# WBGene00018823 in Caenorhabditis elegans

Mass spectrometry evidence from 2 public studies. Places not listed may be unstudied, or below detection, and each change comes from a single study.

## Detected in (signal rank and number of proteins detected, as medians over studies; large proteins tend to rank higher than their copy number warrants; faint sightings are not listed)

gravid adult — rank 1800 of 3400 (1 study)

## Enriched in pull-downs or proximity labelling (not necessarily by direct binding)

streptavidin pull-downs from young adult Caenorhabditis elegans with transgenes expressed in body wall muscle | UNC-45-miniTurbo proximity labelling vs UNC-45-FLAG negative control | quantified only in UNC-45 miniTurbo (n=5)
streptavidin pull-downs from young adult Caenorhabditis elegans with transgenes expressed in body wall muscle | UNC-45-miniTurbo proximity labelling vs muscle cytosolic TurboID | quantified only in UNC-45 miniTurbo (n=5)